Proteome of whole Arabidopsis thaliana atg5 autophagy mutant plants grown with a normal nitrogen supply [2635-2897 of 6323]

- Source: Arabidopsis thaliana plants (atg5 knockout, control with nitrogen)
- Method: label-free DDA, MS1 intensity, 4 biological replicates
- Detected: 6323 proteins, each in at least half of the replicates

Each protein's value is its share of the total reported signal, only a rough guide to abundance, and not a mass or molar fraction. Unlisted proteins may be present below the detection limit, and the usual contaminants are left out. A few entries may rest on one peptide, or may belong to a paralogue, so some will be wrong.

At2g15860 (DUF7798 domain-containing protein) [AT2G15860]: 24 ppm; KEA2 (K(+) efflux antiporter 2, chloroplastic) [O65272]: 24 ppm; PFD3 (Prefoldin subunit 3) [P57741]: 24 ppm; At2g33840 (Tyrosine--tRNA ligase 1, cytoplasmic) [Q8S9J2]: 24 ppm; NCL (Sodium/calcium exchanger NCL) [Q8L636]: 24 ppm; ATG8D (Autophagy-related protein 8d) [Q9SL04]: 24 ppm; PCMP-H28 (Pentatricopeptide repeat-containing protein At4g21065) [A8MQA3]: 24 ppm; TOC34 (Translocase of chloroplast 34, chloroplastic) [Q38906]: 24 ppm; PAHX (Phytanoyl-CoA dioxygenase) [Q9ZVF6]: 24 ppm; At2g01410 (NHL domain-containing protein) [AT2G01410]: 24 ppm; DIT2-1 (Dicarboxylate transporter 2.1, chloroplastic) [Q9FMF7]: 23 ppm; PME46 (Probable pectinesterase/pectinesterase inhibitor 46) [Q9FF78]: 23 ppm; ISA3 (Isoamylase 3, chloroplastic) [Q9M0S5]: 23 ppm; At4g01700 (Glycoside hydrolase family 19 catalytic domain-containing protein) [AT4G01700]: 23 ppm; CYC1-2 (Cytochrome c1 2, heme protein, mitochondrial) [Q9FKS5]: 23 ppm; DHNAT1 (1,4-dihydroxy-2-naphthoyl-CoA thioesterase 1) [Q9SX65]: 23 ppm.
At2g38710 (Uncharacterized protein At2g38710) [Q9ZVJ2]: 23 ppm; ECA1 (Calcium-transporting ATPase 1, endoplasmic reticulum-type) [P92939]: 23 ppm; At2g31060 (EMBRYO DEFECTIVE 2785) [AT2G31060]: 23 ppm; SEC23D (Protein transport protein SEC23 D) [Q9ZQH3]: 23 ppm; At3g47070 (Uncharacterized protein At3g47070) [AT3G47070]: 23 ppm; SYNC3 (Asparagine--tRNA ligase, cytoplasmic 3) [Q9SSK1]: 23 ppm; SBT3.5 (Subtilisin-like protease SBT3.5) [Q9MAP7]: 23 ppm; GLO5 (Glycolate oxidase 3) [O49506]: 23 ppm; AT3G01740.1: 23 ppm; RD21C (Probable cysteine protease RD21C) [Q9LT78]: 23 ppm; PRORP1 (Proteinaceous RNase P 1, chloroplastic/mitochondrial) [Q66GI4]: 23 ppm; COG3 (Conserved oligomeric Golgi complex subunit 3) [F4HQ84]: 23 ppm; At1g09870 (Multiple inositol polyphosphate phosphatase 1) [AT1G09870]: 23 ppm; TGG5 (Myrosinase 5) [Q3ECS3]: 23 ppm; TEB (Protein TEEBE) [O22940]: 23 ppm; At1g77122 (At1g77122) [AT1G77122]: 23 ppm.
CIP1 (COP1-interactive protein 1) [F4JZY1]: 23 ppm; HOL3 (Probable thiol methyltransferase 2) [Q6AWU6]: 23 ppm; NSN1 (Guanine nucleotide-binding protein-like NSN1) [Q9M8Z5]: 23 ppm; At3g12080 (embryo defective 2738) [AT3G12080]: 23 ppm; At4g16800 (Probable enoyl-CoA hydratase 2, mitochondrial) [F4JML5]: 23 ppm; GID8 (Protein GID8 homolog) [Q84WK5]: 23 ppm; AT5G11720.1 (alpha-glucosidase): 23 ppm; AGD2 (Probable aldo-keto reductase 2) [Q84M96]: 23 ppm; FIB1 (rRNA 2'-O-methyltransferase fibrillarin 1) [Q9FEF8]: 23 ppm; At3g07300 (Translation initiation factor eIF2B subunit beta) [AT3G07300]: 23 ppm; FAD-OXR (Berberine bridge enzyme-like 22) [Q9SUC6]: 23 ppm; ORRM6 (Organelle RRM domain-containing protein 6, chloroplastic) [Q9FX45]: 23 ppm; At1g51160 (Trafficking protein particle complex subunit) [AT1G51160]: 23 ppm; At1g77330 (1-aminocyclopropane-1-carboxylate oxidase 5) [Q0WPW4]: 23 ppm; At2g23120 (Expressed protein) [AT2G23120]: 23 ppm; TPK1 (Thiamine pyrophosphokinase 1) [B9DGU7]: 23 ppm.
At2g41380 ((thale cress) hypothetical protein) [AT2G41380]: 22 ppm; At1g14710 ((thale cress) hypothetical protein) [AT1G14710]: 22 ppm; At1g63610 (unknown protein) [AT1G63610]: 22 ppm; LSM6B (Sm-like protein LSM36B) [O22823]: 22 ppm; TOM20-2 (Mitochondrial import receptor subunit TOM20-2) [P82873]: 22 ppm; AT3G23640.3 (heteroglycan glucosidase 1): 22 ppm; KEU (SNARE-interacting protein KEULE) [Q9C5X3]: 22 ppm; PP2AB1 (Serine/threonine protein phosphatase 2A 55 kDa regulatory subunit B alpha isoform) [Q38821]: 22 ppm; At3g62110 (Polygalacturonase Clade F 10) [AT3G62110]: 22 ppm; SPPA (Serine protease SPPA, chloroplastic) [Q9C9C0]: 22 ppm; ACA1 (Calcium-transporting ATPase 1) [Q37145]: 22 ppm; APF2 (Aspartyl protease family protein 2) [Q9LNJ3]: 22 ppm; RABA1A (Ras-related protein RABA1a) [P28185]: 22 ppm; FACE1 (CAAX prenyl protease 1 homolog) [Q8RX88]: 22 ppm; PUX5 (Plant UBX domain-containing protein 5) [Q7Y175]: 22 ppm; At3g01980 (NAD(P)-binding Rossmann-fold superfamily protein) [AT3G01980]: 22 ppm.
At3g46220 (E3 UFM1-protein ligase 1 homolog) [Q9LX73]: 22 ppm; At5g25940 (Nodulin-like protein) [AT5G25940]: 22 ppm; AT5G44020.1: 22 ppm; RNC1 (Ribonuclease III domain-containing protein RNC1, chloroplastic) [Q9SZV0]: 22 ppm; At1g80500 (Trafficking protein particle complex subunit 2) [AT1G80500]: 22 ppm; DDB1B (DNA damage-binding protein 1b) [O49552]: 22 ppm; BGLU25 (Probable inactive beta-glucosidase 25) [O82772]: 22 ppm; At5g19150 (ATP-dependent (S)-NAD(P)H-hydrate dehydratase) [Q94AF2]: 22 ppm; At3g21360 (Clavaminate synthase-like protein At3g21360) [Q9LIG0]: 22 ppm; PAO5 (Probable polyamine oxidase 5) [Q9SU79]: 22 ppm; CYP71A16 (Cytochrome P450 71A16) [Q9FH66]: 22 ppm; ARF3 (ADP-ribosylation factor 3) [P40940]: 22 ppm; SDRA (Short-chain dehydrogenase/reductase SDRA) [Q9S9W2]: 22 ppm; BIA1 (BAHD acyltransferase BIA1) [O23393]: 22 ppm; KIN14A (Kinesin-like protein KIN-14A) [Q9LX99]: 22 ppm; CYP71B6 (Cytochrome P450 71B6) [O65787]: 22 ppm.
TPS25 (Terpenoid synthase 25) [Q9LIA1]: 22 ppm; At2g35605 ((thale cress) hypothetical protein) [AT2G35605]: 22 ppm; At5g08650 (Translation factor GUF1 homolog, chloroplastic) [Q9FNM5]: 22 ppm; MENB (1,4-dihydroxy-2-naphthoyl-CoA synthase, peroxisomal) [Q8GYN9]: 22 ppm; SNAP33 (SNAP25 homologous protein SNAP33) [Q9S7P9]: 22 ppm; At1g68300 ((thale cress) hypothetical protein) [AT1G68300]: 22 ppm; SEC23E (Protein transport protein SEC23 E) [Q9LUG1]: 22 ppm; AKR4C11 (Aldo-keto reductase family 4 member C11) [Q9M338]: 22 ppm; At5g19680 (Protein phosphatase 1 regulatory inhibitor subunit PPP1R7 homolog) [Q84WJ9]: 22 ppm; At5g11330 (FAD-binding domain-containing protein) [AT5G11330]: 22 ppm; ASPG1 (Protein ASPARTIC PROTEASE IN GUARD CELL 1) [Q9LS40]: 22 ppm; At1g07990 (Uncharacterized protein At1g07990) [AT1G07990]: 22 ppm; NUDT23 (Nudix hydrolase 23, chloroplastic) [P93740]: 21 ppm; At5g11680 (Classical AGP protein) [AT5G11680]: 21 ppm; TPS30 (Terpenoid synthase 30) [Q9LH31]: 21 ppm; MET1 (Protein MET1, chloroplastic) [Q94BS2]: 21 ppm.
At1g06620 (1-aminocyclopropane-1-carboxylate oxidase homolog 1) [Q84MB3]: 21 ppm; CSN6A (COP9 signalosome complex subunit 6a) [Q8W206]: 21 ppm; PDIL2-2 (Protein disulfide-isomerase like 2-2) [Q9MAU6]: 21 ppm; CP12-1 (Calvin cycle protein CP12-1, chloroplastic) [O22914]: 21 ppm; RABA1B (Ras-related protein RABA1b) [Q39222]: 21 ppm; AT3G23760.1 (Transferring glycosyl group transferase): 21 ppm; NRPB8B (DNA-directed RNA polymerases II, IV and V subunit 8B) [Q9M1A8]: 21 ppm; APK1 (Adenylyl-sulfate kinase 1, chloroplastic) [Q43295]: 21 ppm; GPP1 ((DL)-glycerol-3-phosphatase 1, mitochondrial) [F4JTE7]: 21 ppm; UREG (Urease accessory protein G) [O64700]: 21 ppm; CKA3 (Casein kinase II subunit alpha-3) [O64817]: 21 ppm; RIN1 (RuvB-like protein 1) [Q9FMR9]: 21 ppm; ALAAT2 (Alanine aminotransferase 2, mitochondrial) [Q9LDV4]: 21 ppm; OST3B (Probable dolichyl-diphosphooligosaccharide--protein glycosyltransferase subunit 3B) [Q9SYB5]: 21 ppm; CAR7 (Protein C2-DOMAIN ABA-RELATED 7) [Q9SSL1]: 21 ppm; TMN1 (Transmembrane 9 superfamily member 1) [Q940G0]: 21 ppm.
EMB1187 (Probable ethanolamine kinase) [O81024]: 21 ppm; UXS4 (UDP-glucuronic acid decarboxylase 4) [Q8S8T4]: 21 ppm; SCL30 (Serine/arginine-rich SC35-like splicing factor SCL30) [Q8L3X8]: 21 ppm; LRK10L-1.4 (LEAF RUST 10 DISEASE-RESISTANCE LOCUS RECEPTOR-LIKE PROTEIN KINASE-like 1.4) [F4HQ17]: 21 ppm; RHM3 (Trifunctional UDP-glucose 4,6-dehydratase/UDP-4-keto-6-deoxy-D-glucose 3,5-epimerase/UDP-4-keto-L-rhamnose-reductase RHM3) [Q9LH76]: 21 ppm; SEC23A (Protein transport protein SEC23 A) [Q84WV4]: 21 ppm; At1g70820 (phosphoglucomutase (alpha-D-glucose-1,6-bisphosphate-dependent)) [AT1G70820]: 21 ppm; At4g10050 (protein phosphatase methylesterase) [AT4G10050]: 21 ppm; RH26 (DEAD-box ATP-dependent RNA helicase 26) [Q9FNM7]: 21 ppm; PIP1-1 (Aquaporin PIP1-1) [P61837]: 21 ppm; At4g02530 (Thylakoid lumenal 16.5 kDa protein, chloroplastic) [O22773]: 21 ppm; At5g14790 (TOG domain-containing protein) [AT5G14790]: 21 ppm; ATXR2 (Histone-lysine N-methyltransferase ATXR2) [Q5PP37]: 21 ppm; PIFI (Protein POST-ILLUMINATION CHLOROPHYLL FLUORESCENCE INCREASE, chloroplastic) [Q9LVZ5]: 21 ppm; At4g31530 (Relaxation of qH) [AT4G31530]: 21 ppm; At4g24130 ((thale cress) hypothetical protein) [AT4G24130]: 21 ppm.
AT1G05240.1 (Pathogenesis related 9): 21 ppm; TOL2 (TOM1-like protein 2) [Q9LNC6]: 21 ppm; At5g01750 (Protein LURP-one-related 15) [Q9LZX1]: 21 ppm; MSI1 (Histone-binding protein MSI1) [O22467]: 21 ppm; At4g14342 (Uncharacterized protein At4g14342) [P58728]: 21 ppm; At5g52190 (At5g52190) [AT5G52190]: 21 ppm; U2B'' (U2 small nuclear ribonucleoprotein B'') [O22922]: 21 ppm; EDS1 (Protein EDS1) [Q9SU72]: 21 ppm; At1g52315 (Regulator of Vps4 activity in the MVB pathway protein) [AT1G52315]: 21 ppm; ICDH (Peroxisomal isocitrate dehydrogenase [NADP]) [Q9SLK0]: 21 ppm; CYP71B23 (Cytochrome P450 71B23) [Q9LTM0]: 21 ppm; At1g29350 (RNA polymerase II degradation factor-like protein (DUF1296)) [AT1G29350]: 21 ppm; HOP3 (Hsp70-Hsp90 organizing protein 3) [Q9STH1]: 21 ppm; UGT73B2 (UDP-glucosyl transferase 73B2) [Q94C57]: 21 ppm; VIP3 (WD repeat-containing protein VIP3) [Q9SZQ5]: 21 ppm; At4g24340 (At4g24340) [AT4G24340]: 21 ppm.
DRT101 (Phosphoacetylglucosamine mutase) [P57750]: 20 ppm; APA2 (Aspartic proteinase A2) [Q8VYL3]: 20 ppm; NUDT16 (Nudix hydrolase 16, mitochondrial) [Q9LHK1]: 20 ppm; PPT1 (Phosphoenolpyruvate/phosphate translocator 1, chloroplastic) [Q8RXN3]: 20 ppm; At1g42480 (TLR4 regulator/MIR-interacting MSAP protein) [AT1G42480]: 20 ppm; SCPL48 (Serine carboxypeptidase-like 48) [Q56WF8]: 20 ppm; TTL (Uric acid degradation bifunctional protein TTL) [Q9LVM5]: 20 ppm; PTAC6 (PLASTID TRANSCRIPTIONALLY ACTIVE protein 6, chloroplastic) [Q9XI19]: 20 ppm; GGH2 (Gamma-glutamyl hydrolase 2) [O65355]: 20 ppm; At3g46280 (Uncharacterized protein At3g46280) [AT3G46280]: 20 ppm; LSM7 (Sm-like protein LSM7) [Q9SI54]: 20 ppm; CRY1 (Cryptochrome-1) [Q43125]: 20 ppm; At5g58030 (Trafficking protein particle complex subunit) [AT5G58030]: 20 ppm; At2g27140 (At2g27140) [AT2G27140]: 20 ppm; MRF2 (MA3 DOMAIN-CONTAINING TRANSLATION REGULATORY FACTOR 2) [O80548]: 20 ppm; At5g16940 (Carbon-sulfur lyase) [AT5G16940]: 20 ppm.
MAP65-1 (65-kDa microtubule-associated protein 1) [Q9FLP0]: 20 ppm; CUL3A (Cullin-3A) [Q9ZVH4]: 20 ppm; IPUT1 (Inositol phosphorylceramide glucuronosyltransferase 1) [Q8GWB7]: 20 ppm; LARP1A (La-related protein 1A) [Q940X9]: 20 ppm; PAP4 (Purple acid phosphatase 4) [Q8VYU7]: 20 ppm; CYP71B26 (Cytochrome P450 71B26) [Q9LTL0]: 20 ppm; At4g26370 (Antitermination NusB domain-containing protein) [AT4G26370]: 20 ppm; At5g19485 (Translation initiation factor eIF2B subunit gamma) [AT5G19485]: 20 ppm; At4g01897 (At4g01897) [AT4G01897]: 20 ppm; PAC (Protein PALE CRESS, chloroplastic) [Q39089]: 20 ppm; At1g23750 (F5O8.30 protein) [AT1G23750]: 20 ppm; At1g26460 (Pentatricopeptide repeat-containing protein At1g26460, mitochondrial) [Q9FZD1]: 20 ppm; ADF1 (Actin-depolymerizing factor 1) [Q39250]: 20 ppm; At4g05150 (Uncharacterized protein AT4g05150) [AT4G05150]: 20 ppm; AT5G62720.1: 20 ppm; NIFU5 (NifU-like protein 5, mitochondrial) [Q9C8J2]: 20 ppm.
TPS8 (Probable alpha,alpha-trehalose-phosphate synthase [UDP-forming] 8) [Q0WUI9]: 20 ppm; TUBB8 (Tubulin beta-8 chain) [P29516]: 20 ppm; NRPB2 (DNA-directed RNA polymerase II subunit 2) [P38420]: 20 ppm; CLPF (Clp protease adapter protein ClpF, chloroplastic) [Q67Y99]: 20 ppm; YIP4B (Protein YIP4b) [Q93VH1]: 20 ppm; GLUTRBP (Glutamyl-tRNA reductase-binding protein, chloroplastic) [Q9LU39]: 20 ppm; ALY3 (THO complex subunit 4C) [Q94EH8]: 20 ppm; At3g14920 (Peptide N-acetyl-beta-D-glucosaminyl asparaginase amidase A N-terminal domain-containing protein) [AT3G14920]: 20 ppm; AT2G46890 (Oxidoreductase): 20 ppm; PPC4-2 (Probable protein phosphatase 2C 21) [O81716]: 20 ppm; UGT71B1 (UDP-glycosyltransferase 71B1) [Q9LSY9]: 20 ppm; 4CL2 (4-coumarate--CoA ligase 2) [Q9S725]: 20 ppm; YLMG1-1 (YlmG homolog protein 1-1, chloroplastic) [Q9SRS3]: 20 ppm; EIF4B3 (Eukaryotic translation initiation factor 4B3) [Q9SZP8]: 20 ppm; PER33 (Peroxidase 33) [P24101]: 20 ppm; MEKK2 (Mitogen-activated protein kinase kinase kinase 9) [O81472]: 20 ppm.
RCE1 (NEDD8-conjugating enzyme Ubc12) [Q9SDY5]: 20 ppm; At5g65950 (Response to Oligogalacturonide-2) [AT5G65950]: 20 ppm; GGCT2;3 (Gamma-glutamylcyclotransferase 2-3) [Q84QC1]: 20 ppm; At1g76760 (Thioredoxin Y1, chloroplastic) [Q6NPF9]: 20 ppm; At5g42770 ((thale cress) hypothetical protein) [AT5G42770]: 20 ppm; MRL1 (Pentatricopeptide repeat-containing protein MRL1, chloroplastic) [Q0WLC6]: 20 ppm; AT2G32090.1 (Glyoxalase I-Like): 20 ppm; At3g62810 ((thale cress) hypothetical protein) [AT3G62810]: 20 ppm; TPS22 (Terpenoid synthase 22) [Q9LQ27]: 20 ppm; At5g48680 (At5g48680) [AT5G48680]: 20 ppm; At4g03200 (Uncharacterized protein At4g03200) [AT4G03200]: 20 ppm; PPR336 (Small ribosomal subunit protein mS86 (rPPR1)) [Q8LE47]: 20 ppm; At1g09490 (NAD-dependent epimerase/dehydratase domain-containing protein) [AT1G09490]: 20 ppm; MS3 (5-methyltetrahydropteroyltriglutamate--homocysteine methyltransferase 3, chloroplastic) [Q0WNZ5]: 20 ppm; DEK4 (DEK domain-containing chromatin-associated protein 4) [F4K4Y5]: 20 ppm; CSN8 (COP9 signalosome complex subunit 8) [P43255]: 19 ppm.
At5g12940 (Leucine-rich repeat-containing N-terminal plant-type domain-containing protein) [AT5G12940]: 19 ppm; MPPalpha2 (Probable mitochondrial-processing peptidase subunit alpha-2, chloroplastic/mitochondrial) [O04308]: 19 ppm; VPS51 (Vacuolar protein sorting-associated protein 51 homolog) [Q0WQ75]: 19 ppm; At3g03270 (Hypoxia Responsive Universal Stress Protein 1) [AT3G03270]: 19 ppm; SS4 (Probable starch synthase 4, chloroplastic/amyloplastic) [Q0WVX5]: 19 ppm; AT3G52230.1: 19 ppm; PTAC12 (Protein PLASTID TRANSCRIPTIONALLY ACTIVE 12, chloroplastic) [F4IHY7]: 19 ppm; At4g35360 (Pantothenate kinase) [AT4G35360]: 19 ppm; DHS (Deoxyhypusine synthase) [Q9FI94]: 19 ppm; At5g11420 (BIIDXI-like protein At5g11420) [Q9LYE7]: 19 ppm; HMGB4 (High mobility group B protein 4) [Q42344]: 19 ppm; BSK7 (Serine/threonine-protein kinase BSK7) [F4I3M3]: 19 ppm; At5g24165 ((thale cress) hypothetical protein) [AT5G24165]: 19 ppm; At1g21065 (Uncharacterized protein At1g21065) [AT1G21065]: 19 ppm; At1g03030 ((thale cress) hypothetical protein) [AT1G03030]: 19 ppm; ELP2 (Elongator complex protein 2) [F4I1S7]: 19 ppm.
MOS11 (Protein MODIFIER OF SNC1 11) [Q9LZ08]: 19 ppm; At5g58110 (AT5g58110/k21l19_90) [AT5G58110]: 19 ppm; At3g18580 (Mitochondrial single-stranded binding protein 2) [AT3G18580]: 19 ppm; PFD1 (Prefoldin subunit 1) [Q94AF7]: 19 ppm; DCP5 (Protein decapping 5) [Q9C658]: 19 ppm; ERDJ2A (DnaJ protein ERDJ2A) [Q0WT48]: 19 ppm; PUMY (Pseudouridine-5'-phosphate glycosidase) [Q84K35]: 19 ppm; At3g51140 (DnaJ (DUF3353)) [AT3G51140]: 19 ppm; ADNT1 (Mitochondrial adenine nucleotide transporter ADNT1) [O04619]: 19 ppm; MSR2 (Protein MANNAN SYNTHESIS-RELATED 2) [Q0WPA5]: 19 ppm; OBGL (GTP-binding protein OBGC, chloroplastic) [Q8L7L0]: 19 ppm; BGLU46 (Beta-glucosidase 46) [O80690]: 19 ppm; VPS35A (Vacuolar protein sorting-associated protein 35A) [Q7X659]: 19 ppm; UMK1 (Probable UMP-CMP kinase 1) [Q8VY84]: 19 ppm; At1g31160 (HISTIDINE TRIAD NUCLEOTIDE-BINDING 2) [AT1G31160]: 19 ppm; At2g33600 (CCR(Cinnamoyl coA:NADP oxidoreductase)-like 2) [AT2G33600]: 19 ppm.
At5g26880 (AGAMOUS-like 26) [AT5G26880]: 19 ppm; JAL5 (Jacalin-related lectin 5) [Q9ZU23]: 19 ppm; TIP2-1 (Aquaporin TIP2-1) [Q41951]: 19 ppm; MIC10 (MICOS complex subunit MIC10) [Q8LAJ9]: 19 ppm; PPL1 (PsbP-like protein 1, chloroplastic) [P82538]: 19 ppm; At5g25770 (Alpha/beta-Hydrolases superfamily protein) [AT5G25770]: 19 ppm; At2g02400 (NAD(P)-binding Rossmann-fold superfamily protein) [AT2G02400]: 19 ppm; At1g56700 (Peptidase C15, pyroglutamyl peptidase I-like protein) [AT1G56700]: 19 ppm; ATJ13 (Chaperone protein dnaJ 13) [Q39079]: 19 ppm; At4g30620 (Nucleoid-associated protein At4g30620, chloroplastic) [Q9M098]: 19 ppm; At3g17900 (TRAPP-interacting plant protein) [AT3G17900]: 19 ppm; VSR1 (Vacuolar-sorting receptor 1) [P93026]: 19 ppm; PVA12 (Vesicle-associated protein 1-2) [Q9SHC8]: 19 ppm; TIC55 (Protein TIC 55, chloroplastic) [Q9SK50]: 18 ppm; CJD1 (Protein CHLOROPLAST J-LIKE DOMAIN 1, chloroplastic) [Q93WG3]: 18 ppm; At3g11780 (MD-2-related lipid recognition domain-containing protein / ML domain-containing protein) [AT3G11780]: 18 ppm.
At5g55530 ((thale cress) hypothetical protein) [AT5G55530]: 18 ppm; PUX10 (Plant UBX domain-containing protein 10) [Q9M0N1]: 18 ppm; RPA2A (Replication protein A 32 kDa subunit A) [Q9ZQ19]: 18 ppm; At2g47710 (Adenine nucleotide alpha hydrolases-like superfamily protein) [AT2G47710]: 18 ppm; At5g66090 (Cell wall integrity/stress response component) [AT5G66090]: 18 ppm; At3g18940 (Uncharacterized protein At3g18940) [AT3G18940]: 18 ppm; At3g04780 (PITH domain-containing protein At3g04780) [Q9SQZ9]: 18 ppm.